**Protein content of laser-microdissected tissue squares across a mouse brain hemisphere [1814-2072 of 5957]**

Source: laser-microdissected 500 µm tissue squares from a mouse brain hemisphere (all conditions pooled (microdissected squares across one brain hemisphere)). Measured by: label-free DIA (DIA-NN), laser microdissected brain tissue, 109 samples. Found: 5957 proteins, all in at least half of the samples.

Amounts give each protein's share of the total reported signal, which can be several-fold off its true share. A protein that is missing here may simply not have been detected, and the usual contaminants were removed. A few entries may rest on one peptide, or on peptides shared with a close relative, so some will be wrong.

| rank | symbol | protein | amount (ppm) | found in |
| --- | --- | --- | --- | --- |
| 1814 | Eif2b2 | Translation initiation factor eIF2B subunit beta | 86 | 109/109 |
| 1815 | Vapb | Vesicle-associated membrane protein-associated protein B | 86 | 108/109 |
| 1816 | Vps11 | Vacuolar protein sorting-associated protein 11 homolog | 86 | 109/109 |
| 1817 | Ppt1 | Palmitoyl-protein thioesterase 1 | 86 | 107/109 |
| 1818 | Ddi2 | Protein DDI1 homolog 2 | 86 | 105/109 |
| 1819 | Cops8 | COP9 signalosome complex subunit 8 | 86 | 101/109 |
| 1820 | Exoc2 | Exocyst complex component 2 | 86 | 109/109 |
| 1821 | Akap12 | A-kinase anchor protein 12 | 86 | 108/109 |
| 1822 | Agfg2 | Arf-GAP domain and FG repeat-containing protein 2 | 85 | 109/109 |
| 1823 | Top2b | DNA topoisomerase 2-beta | 85 | 109/109 |
| 1824 | Fus | RNA-binding protein FUS | 85 | 101/109 |
| 1825 | Slc1a1 | Excitatory amino acid transporter 3 | 85 | 109/109 |
| 1826 | Serpinb6 | Serpin B6 | 85 | 109/109 |
| 1827 | Kcnd2 | A-type voltage-gated potassium channel KCND2 | 85 | 105/109 |
| 1828 | Ube2o | (E3-independent) E2 ubiquitin-conjugating enzyme UBE2O | 85 | 109/109 |
| 1829 | Surf4 | Surfeit locus protein 4 | 85 | 109/109 |
| 1830 | Ate1 | Arginyl-tRNA--protein transferase 1 | 85 | 108/109 |
| 1831 | Wdr13 | WD repeat-containing protein 13 | 85 | 109/109 |
| 1832 | Cyria | CYFIP-related Rac1 interactor A | 85 | 108/109 |
| 1833 | Itpa | Inosine triphosphate pyrophosphatase | 85 | 108/109 |
| 1834 | Snx27 | Sorting nexin-27 | 85 | 99/109 |
| 1835 | Ppa2 | Inorganic pyrophosphatase 2, mitochondrial | 85 | 109/109 |
| 1836 | Grin2b | Glutamate receptor ionotropic, NMDA 2B | 85 | 107/109 |
| 1837 | Adss1 | Adenylosuccinate synthetase isozyme 1 | 85 | 104/109 |
| 1838 | Rapgef4 | Rap guanine nucleotide exchange factor 4 | 85 | 109/109 |
| 1839 | Rab9a | Ras-related protein Rab-9A | 85 | 107/109 |
| 1840 | Kcna6 | Potassium voltage-gated channel subfamily A member 6 | 85 | 109/109 |
| 1841 | Twf2 | Twinfilin-2 | 85 | 109/109 |
| 1842 | Dip2b | Disco-interacting protein 2 homolog B | 84 | 109/109 |
| 1843 | Gsr | Glutathione reductase, mitochondrial | 84 | 107/109 |
| 1844 | Phyhipl | Phytanoyl-CoA hydroxylase-interacting protein-like | 84 | 96/109 |
| 1845 | Acad8 | Isobutyryl-CoA dehydrogenase, mitochondrial | 84 | 107/109 |
| 1846 | Srsf2 | Serine/arginine-rich splicing factor 2 | 84 | 103/109 |
| 1847 | Commd8 | COMM domain-containing protein 8 | 84 | 107/109 |
| 1848 | Clasp1 | CLIP-associating protein 1 | 84 | 109/109 |
| 1849 | Rims2 | Regulating synaptic membrane exocytosis protein 2 | 84 | 109/109 |
| 1850 | Eprs1 | Bifunctional glutamate/proline--tRNA ligase | 84 | 109/109 |
| 1851 | Cep170b | Centrosomal protein of 170 kDa protein B | 84 | 109/109 |
| 1852 | Vipas39 | Spermatogenesis-defective protein 39 homolog | 84 | 109/109 |
| 1853 | Sec14l2 | SEC14-like protein 2 | 84 | 109/109 |
| 1854 | Blmh | Bleomycin hydrolase | 84 | 108/109 |
| 1855 | Nova2 | RNA-binding protein Nova-2 | 84 | 109/109 |
| 1856 | Pcdhgc5 | Pcdhgc5 protein | 84 | 103/109 |
| 1857 | Prps1 | Ribose-phosphate pyrophosphokinase 1 | 84 | 98/109 |
| 1858 | Eif4e | Eukaryotic translation initiation factor 4E | 84 | 105/109 |
| 1859 | Syt17 | Synaptotagmin-17 | 84 | 101/109 |
| 1860 | Dhrs7b | Dehydrogenase/reductase SDR family member 7B | 84 | 105/109 |
| 1861 | Ehd4 | EH domain-containing protein 4 | 84 | 101/109 |
| 1862 | Eftud2 | 116 kDa U5 small nuclear ribonucleoprotein component | 84 | 109/109 |
| 1863 | Ddc | Aromatic-L-amino-acid decarboxylase | 84 | 107/109 |
| 1864 | Necab1 | N-terminal EF-hand calcium-binding protein 1 | 84 | 109/109 |
| 1865 | Usp11 | Ubiquitin carboxyl-terminal hydrolase 11 | 84 | 109/109 |
| 1866 | Kcnma1 | Calcium-activated potassium channel subunit alpha-1 | 84 | 109/109 |
| 1867 | Dhrs1 | Dehydrogenase/reductase SDR family member 1 | 84 | 109/109 |
| 1868 | Agpat3 | 1-acyl-sn-glycerol-3-phosphate acyltransferase gamma | 84 | 109/109 |
| 1869 | Cdk16 | Cyclin-dependent kinase 16 | 83 | 109/109 |
| 1870 | Slc8a3 | Sodium/calcium exchanger 3 | 83 | 103/109 |
| 1871 | Eif3d | Eukaryotic translation initiation factor 3 subunit D | 83 | 99/109 |
| 1872 | Eif4h | Eukaryotic translation initiation factor 4H | 83 | 93/109 |
| 1873 | Btbd17 | BTB/POZ domain-containing protein 17 | 83 | 105/109 |
| 1874 | Slc25a18 | Mitochondrial glutamate carrier 2 | 83 | 92/109 |
| 1875 | Abcf2 | ATP-binding cassette sub-family F member 2 | 83 | 105/109 |
| 1876 | Vps50 | Syndetin | 83 | 109/109 |
| 1877 | Fam171a2 | Protein FAM171A2 | 83 | 107/109 |
| 1878 | Gpc1 | Glypican-1 | 83 | 109/109 |
| 1879 | Mtmr1 | Phosphatidylinositol-3-phosphate phosphatase MTMR1 | 83 | 109/109 |
| 1880 | Dpm1 | Dolichol-phosphate mannosyltransferase subunit 1 | 83 | 109/109 |
| 1881 | Gamt | Guanidinoacetate N-methyltransferase | 83 | 109/109 |
| 1882 | Tecpr1 | Tectonin beta-propeller repeat-containing protein 1 | 83 | 109/109 |
| 1883 | Erbin | Erbin | 83 | 108/109 |
| 1884 | Coro7 | Coronin-7 | 83 | 107/109 |
| 1885 | Cops6 | COP9 signalosome complex subunit 6 | 83 | 105/109 |
| 1886 | Vps13a | Intermembrane lipid transfer protein VPS13A | 82 | 109/109 |
| 1887 | Etfdh | Electron transfer flavoprotein-ubiquinone oxidoreductase, mitochondrial | 82 | 109/109 |
| 1888 | Plcb4 | 1-phosphatidylinositol 4,5-bisphosphate phosphodiesterase | 82 | 108/109 |
| 1889 | Dmd | Dystrophin | 82 | 108/109 |
| 1890 | H2az1/H2az2 | Histone H2A.Z | 82 | 79/109 |
| 1891 | Slc6a1 | Sodium- and chloride-dependent GABA transporter 1 | 82 | 86/109 |
| 1892 | Pgm5 | Phosphoglucomutase-like protein 5 | 82 | 101/109 |
| 1893 | Elmo1 | Engulfment and cell motility protein 1 | 82 | 108/109 |
| 1894 | Uba6 | Ubiquitin-like modifier-activating enzyme 6 | 82 | 109/109 |
| 1895 | Plpp3 | Phospholipid phosphatase 3 | 82 | 100/109 |
| 1896 | Grin2a | Glutamate receptor ionotropic, NMDA 2A | 82 | 108/109 |
| 1897 | Smyd5 | Protein-lysine N-trimethyltransferase SMYD5 | 82 | 109/109 |
| 1898 | Cdh11 | Cadherin-11 | 81 | 103/109 |
| 1899 | Cmpk2 | UMP-CMP kinase 2, mitochondrial | 81 | 109/109 |
| 1900 | Hdgfl3 | Hepatoma-derived growth factor-related protein 3 | 81 | 99/109 |
| 1901 | Emc3 | ER membrane protein complex subunit 3 | 81 | 109/109 |
| 1902 | Gucy1a2 | Guanylate cyclase | 81 | 107/109 |
| 1903 | Asphd2 | Aspartate beta-hydroxylase domain-containing protein 2 | 81 | 106/109 |
| 1904 | Fam234b | Protein FAM234B | 81 | 108/109 |
| 1905 | Lrrc8a | Volume-regulated anion channel subunit LRRC8A | 81 | 109/109 |
| 1906 | Vps33a | Vacuolar protein sorting-associated protein 33A | 81 | 109/109 |
| 1907 | Clcn6 | H(+)/Cl(-) exchange transporter 6 | 81 | 108/109 |
| 1908 | Flad1 | FAD synthase | 81 | 109/109 |
| 1909 | Eif4a1 | Eukaryotic initiation factor 4A-I | 81 | 109/109 |
| 1910 | Zer1 | Protein zer-1 homolog | 81 | 109/109 |
| 1911 | Sdc4 | Syndecan-4 | 81 | 91/109 |
| 1912 | Ndel1 | Nuclear distribution protein nudE-like 1 | 81 | 109/109 |
| 1913 | Tpmt | Thiopurine S-methyltransferase | 81 | 109/109 |
| 1914 | Ezr | Ezrin | 80 | 108/109 |
| 1915 | Smad2 | Mothers against decapentaplegic homolog 2 | 80 | 109/109 |
| 1916 | Aida | Axin interactor, dorsalization-associated protein | 80 | 104/109 |
| 1917 | Nsmf | NMDA receptor synaptonuclear signaling and neuronal migration factor | 80 | 108/109 |
| 1918 | Ssr1 | Translocon-associated protein subunit alpha | 80 | 104/109 |
| 1919 | Ilf3 | Interleukin enhancer-binding factor 3 | 80 | 108/109 |
| 1920 | Camkk2 | Calcium/calmodulin-dependent protein kinase kinase 2 | 80 | 109/109 |
| 1921 | Ablim2 | Actin-binding LIM protein 2 | 80 | 104/109 |
| 1922 | Pgls | 6-phosphogluconolactonase | 80 | 109/109 |
| 1923 | Akap5 | A-kinase anchor protein 5 | 80 | 105/109 |
| 1924 | Stx16 | Syntaxin-16 | 80 | 109/109 |
| 1925 | Eif4b | Eukaryotic translation initiation factor 4B | 80 | 106/109 |
| 1926 | Slc12a9 | Solute carrier family 12 member 9 | 80 | 109/109 |
| 1927 | Rimbp2 | RIMS-binding protein 2 | 80 | 104/109 |
| 1928 | Atad1 | Outer mitochondrial transmembrane helix translocase | 80 | 109/109 |
| 1929 | Kif3b | Kinesin-like protein KIF3B | 80 | 109/109 |
| 1930 | Sez6l2 | Seizure 6-like protein 2 | 80 | 108/109 |
| 1931 | Slc4a3 | Anion exchange protein 3 | 80 | 109/109 |
| 1932 | Mtch1 | Mitochondrial carrier homolog 1 | 79 | 101/109 |
| 1933 | Atpif1 | ATP synthase F1 subunit epsilon | 79 | 74/109 |
| 1934 | Fam120c | Constitutive coactivator of PPAR-gamma-like protein 2 | 79 | 109/109 |
| 1935 | Usp15 | Ubiquitin carboxyl-terminal hydrolase 15 | 79 | 109/109 |
| 1936 | Acyp2 | Acylphosphatase-2 | 79 | 82/109 |
| 1937 | Thnsl1 | Threonine synthase-like 1 | 79 | 109/109 |
| 1938 | Spock1 | Testican-1 | 79 | 106/109 |
| 1939 | Nop56 | Nucleolar protein 56 | 79 | 109/109 |
| 1940 | Kifbp | KIF-binding protein | 79 | 109/109 |
| 1941 | Cox7c | Cytochrome c oxidase subunit 7C, mitochondrial | 79 | 88/109 |
| 1942 | Syn3 | Synapsin-3 | 79 | 107/109 |
| 1943 | Arhgap35 | Rho GTPase-activating protein 35 | 79 | 109/109 |
| 1944 | Htra1 | Serine protease HTRA1 | 79 | 106/109 |
| 1945 | Mtfp1 | Mitochondrial fission process protein 1 | 79 | 109/109 |
| 1946 | Lpcat4 | Lysophospholipid acyltransferase LPCAT4 | 79 | 108/109 |
| 1947 | Nudt2 | Bis(5'-nucleosyl)-tetraphosphatase [asymmetrical] | 79 | 109/109 |
| 1948 | Grm1 | Metabotropic glutamate receptor 1 | 78 | 107/109 |
| 1949 | Strip1 | Striatin-interacting protein 1 | 78 | 109/109 |
| 1950 | Exoc3 | Exocyst complex component 3 | 78 | 109/109 |
| 1951 | Pcdha4 | Protocadherin alpha-4 | 78 | 109/109 |
| 1952 | Cdc42ep1 | Cdc42 effector protein 1 | 78 | 93/109 |
| 1953 | Ahcyl2 | Putative adenosylhomocysteinase 3 | 78 | 92/109 |
| 1954 | Col4a2 | Collagen alpha-2(IV) chain | 78 | 102/109 |
| 1955 | Mical3 | [F-actin]-monooxygenase MICAL3 | 78 | 109/109 |
| 1956 | Dst | Dystonin | 78 | 109/109 |
| 1957 | Rab3d | Ras-related protein Rab-3D | 78 | 85/109 |
| 1958 | Cd200 | OX-2 membrane glycoprotein | 78 | 83/109 |
| 1959 | Sdhc | Succinate dehydrogenase cytochrome b560 subunit, mitochondrial | 78 | 99/109 |
| 1960 | Spire1 | Protein spire homolog 1 | 78 | 105/109 |
| 1961 | Acadvl | Very long-chain specific acyl-CoA dehydrogenase, mitochondrial | 78 | 109/109 |
| 1962 | Tomm5 | Mitochondrial import receptor subunit TOM5 homolog | 78 | 106/109 |
| 1963 | Galk1 | Galactokinase | 78 | 106/109 |
| 1964 | Hspg2 | Basement membrane-specific heparan sulfate proteoglycan core protein | 78 | 109/109 |
| 1965 | Wipf2 | WAS/WASL-interacting protein family member 2 | 78 | 89/109 |
| 1966 | Ttll12 | Tubulin--tyrosine ligase-like protein 12 | 78 | 109/109 |
| 1967 | Gart | Trifunctional purine biosynthetic protein adenosine-3 | 78 | 109/109 |
| 1968 | Psmb6 | Proteasome subunit beta type-6 | 78 | 92/109 |
| 1969 | Osbpl8 | Oxysterol-binding protein-related protein 8 | 78 | 109/109 |
| 1970 | Isoc1 | Isochorismatase domain-containing protein 1 | 78 | 109/109 |
| 1971 | Fbxo22 | F-box only protein 22 | 77 | 107/109 |
| 1972 | Slc44a2 | Choline transporter-like protein 2 | 77 | 109/109 |
| 1973 | Skic8 | Superkiller complex protein 8 | 77 | 109/109 |
| 1974 | Src | Proto-oncogene tyrosine-protein kinase Src | 77 | 108/109 |
| 1975 | Mtatp8 | ATP synthase F(0) complex subunit 8 | 77 | 77/109 |
| 1976 | Ube2k | Ubiquitin-conjugating enzyme E2 K | 77 | 109/109 |
| 1977 | Opa3 | Optic atrophy 3 protein homolog | 77 | 92/109 |
| 1978 | Rasa3 | Ras GTPase-activating protein 3 | 77 | 108/109 |
| 1979 | Csnk1g3 | Casein kinase I isoform gamma-3 | 77 | 109/109 |
| 1980 | Capns1 | Calpain small subunit 1 | 77 | 106/109 |
| 1981 | Sparcl1 | SPARC-like protein 1 | 77 | 98/109 |
| 1982 | Atp6v1g1 | V-type proton ATPase subunit G 1 | 77 | 85/109 |
| 1983 | Trappc9 | Trafficking protein particle complex subunit 9 | 77 | 109/109 |
| 1984 | Gpsm1 | G-protein-signaling modulator 1 | 77 | 109/109 |
| 1985 | Cspg5 | Chondroitin sulfate proteoglycan 5 | 77 | 93/109 |
| 1986 | Uba5 | Ubiquitin-like modifier-activating enzyme 5 | 77 | 108/109 |
| 1987 | Eny2 | Transcription and mRNA export factor ENY2 | 77 | 98/109 |
| 1988 | Adgrv1 | Adhesion G-protein coupled receptor V1 | 76 | 93/109 |
| 1989 | Fbxl16 | F-box/LRR-repeat protein 16 | 76 | 109/109 |
| 1990 | Mlc1 | Membrane protein MLC1 | 76 | 100/109 |
| 1991 | Cad | Multifunctional protein CAD | 76 | 109/109 |
| 1992 | Vkorc1l1 | Vitamin K epoxide reductase complex subunit 1-like protein 1 | 76 | 109/109 |
| 1993 | Trmt112 | Multifunctional methyltransferase subunit TRM112-like protein | 76 | 108/109 |
| 1994 | Setd3 | Actin-histidine N-methyltransferase | 76 | 108/109 |
| 1995 | Ildr2 | Immunoglobulin-like domain-containing receptor 2 | 76 | 108/109 |
| 1996 | Cep170 | Centrosomal protein of 170 kDa | 76 | 109/109 |
| 1997 | Tfrc | Transferrin receptor protein 1 | 76 | 109/109 |
| 1998 | Dctn3 | Dynactin subunit 3 | 76 | 90/109 |
| 1999 | Tinagl1 | Tubulointerstitial nephritis antigen-like | 76 | 107/109 |
| 2000 | Psmd3 | 26S proteasome non-ATPase regulatory subunit 3 | 76 | 109/109 |
| 2001 | Grm2 | Metabotropic glutamate receptor 2 | 76 | 100/109 |
| 2002 | Elfn2 | Protein phosphatase 1 regulatory subunit 29 | 76 | 101/109 |
| 2003 | Rpl10 | Large ribosomal subunit protein uL16 | 76 | 93/109 |
| 2004 | Anp32e | Acidic leucine-rich nuclear phosphoprotein 32 family member E | 76 | 109/109 |
| 2005 | Arhgap21 | Rho GTPase-activating protein 21 | 76 | 106/109 |
| 2006 | Myh11 | Myosin-11 | 76 | 100/109 |
| 2007 | Mdp1 | Magnesium-dependent phosphatase 1 | 76 | 109/109 |
| 2008 | Ptcd3 | Small ribosomal subunit protein mS39 | 76 | 109/109 |
| 2009 | Armc6 | Armadillo repeat-containing protein 6 | 76 | 107/109 |
| 2010 | Washc5 | WASH complex subunit 5 | 76 | 109/109 |
| 2011 | Dtymk | Thymidylate kinase | 75 | 93/109 |
| 2012 | Mtmr2 | Phosphatidylinositol-3,5-bisphosphate 3-phosphatase MTMR2 | 75 | 104/109 |
| 2013 | Cit | Citron Rho-interacting kinase | 75 | 108/109 |
| 2014 | Fsd1 | Fibronectin type III and SPRY domain-containing protein 1 | 75 | 109/109 |
| 2015 | Ociad2 | OCIA domain-containing protein 2 | 75 | 109/109 |
| 2016 | Smchd1 | Structural maintenance of chromosomes flexible hinge domain-containing protein 1 | 75 | 109/109 |
| 2017 | Rpl22 | Large ribosomal subunit protein eL22 | 75 | 85/109 |
| 2018 | Nif3l1 | NIF3-like protein 1 | 75 | 109/109 |
| 2019 | Bcap31 | B-cell receptor-associated protein 31 | 75 | 109/109 |
| 2020 | Ube4a | Ubiquitin conjugation factor E4 A | 75 | 109/109 |
| 2021 | Rbbp9 | Serine hydrolase RBBP9 | 75 | 63/109 |
| 2022 | Acbd3 | Golgi resident protein GCP60 | 75 | 107/109 |
| 2023 | Slc2a13 | Proton myo-inositol cotransporter | 75 | 102/109 |
| 2024 | Pdlim1 | PDZ and LIM domain protein 1 | 75 | 79/109 |
| 2025 | Arfgef2 | Brefeldin A-inhibited guanine nucleotide-exchange protein 2 | 75 | 109/109 |
| 2026 | Atpaf1 | ATP synthase mitochondrial F1 complex assembly factor 1 | 75 | 109/109 |
| 2027 | Coro2a | Coronin-2A | 75 | 109/109 |
| 2028 | Aldh1b1 | Aldehyde dehydrogenase X, mitochondrial | 75 | 107/109 |
| 2029 | Upf1 | Regulator of nonsense transcripts 1 | 75 | 109/109 |
| 2030 | Isoc2a | Isochorismatase domain-containing protein 2A | 75 | 109/109 |
| 2031 | Eif1 | Eukaryotic translation initiation factor 1 | 75 | 101/109 |
| 2032 | Tfg | TFG protein | 75 | 99/109 |
| 2033 | Mpst | 3-mercaptopyruvate sulfurtransferase | 75 | 109/109 |
| 2034 | Uqcc1 | Ubiquinol-cytochrome c reductase complex assembly factor 1 | 75 | 108/109 |
| 2035 | Gspt1 | Eukaryotic peptide chain release factor GTP-binding subunit ERF3A | 74 | 109/109 |
| 2036 | Caprin1 | Caprin-1 | 74 | 97/109 |
| 2037 | Brsk2 | Serine/threonine-protein kinase BRSK2 | 74 | 109/109 |
| 2038 | Pdlim5 | PDZ and LIM domain protein 5 | 74 | 108/109 |
| 2039 | Tbcd | Tubulin-specific chaperone D | 74 | 109/109 |
| 2040 | Pmpca | Mitochondrial-processing peptidase subunit alpha | 74 | 109/109 |
| 2041 | Psmd8 | 26S proteasome non-ATPase regulatory subunit 8 | 74 | 109/109 |
| 2042 | Ranbp9 | Ran-binding protein 9 | 74 | 107/109 |
| 2043 | Synj2bp | Synaptojanin-2-binding protein | 74 | 103/109 |
| 2044 | Hdac6 | Protein deacetylase HDAC6 | 74 | 109/109 |
| 2045 | Prxl2b | Prostamide/prostaglandin F synthase | 74 | 108/109 |
| 2046 | Rab3gap1 | Rab3 GTPase-activating protein catalytic subunit | 74 | 109/109 |
| 2047 | Coro1b | Coronin-1B | 74 | 109/109 |
| 2048 | Syt11 | Synaptotagmin-11 | 74 | 106/109 |
| 2049 | Kif3a | Kinesin-like protein KIF3A | 74 | 109/109 |
| 2050 | Lcp1 | Plastin-2 | 74 | 109/109 |
| 2051 | Gsdme | Gasdermin-E | 74 | 108/109 |
| 2052 | Acin1 | Apoptotic chromatin condensation inducer in the nucleus | 74 | 107/109 |
| 2053 | Elob | Elongin-B | 74 | 89/109 |
| 2054 | Stxbp3 | Syntaxin-binding protein 3 | 74 | 108/109 |
| 2055 | Astn1 | Astrotactin-1 | 74 | 109/109 |
| 2056 | Pakap | PALM2-AKAP2 fusion protein | 74 | 109/109 |
| 2057 | Mlycd | Malonyl-CoA decarboxylase, mitochondrial | 74 | 109/109 |
| 2058 | Glyr1 | Cytokine-like nuclear factor N-PAC | 74 | 109/109 |
| 2059 | Hdgf | Hepatoma-derived growth factor | 74 | 91/109 |
| 2060 | Podxl2 | Podocalyxin-like protein 2 | 74 | 108/109 |
| 2061 | Brk1 | Protein BRICK1 | 73 | 90/109 |
| 2062 | Ndufa3 | NADH dehydrogenase [ubiquinone] 1 alpha subcomplex subunit 3 | 73 | 74/109 |
| 2063 | Trappc2l | Trafficking protein particle complex subunit 2-like protein | 73 | 109/109 |
| 2064 | Ubash3b | Ubiquitin-associated and SH3 domain-containing protein B | 73 | 109/109 |
| 2065 | Mrps27 | Small ribosomal subunit protein mS27 | 73 | 109/109 |
| 2066 | Me3 | NADP-dependent malic enzyme, mitochondrial | 73 | 109/109 |
| 2067 | Sdr39u1 | Epimerase family protein SDR39U1 | 73 | 109/109 |
| 2068 | Trappc4 | Trafficking protein particle complex subunit 4 | 73 | 109/109 |
| 2069 | Atox1 | Copper transport protein ATOX1 | 73 | 82/109 |
| 2070 | Adk | Adenosine kinase | 73 | 109/109 |
| 2071 | Elavl4 | ELAV-like protein 4 | 73 | 104/109 |
| 2072 | Lrfn1 | Leucine-rich repeat and fibronectin type III domain-containing protein 1 | 73 | 107/109 |